## Daphnia magna APZ42_030789 (Ras-related protein Rap-1B)

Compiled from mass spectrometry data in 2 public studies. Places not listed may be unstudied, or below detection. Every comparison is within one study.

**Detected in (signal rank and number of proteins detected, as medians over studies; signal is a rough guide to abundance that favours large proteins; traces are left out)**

gut [rank 1100 of 5000 (1 study)]
whole body [rank 1300 of 4400 (1 study)]
whole organism [rank 1100 of 2300 (1 study)]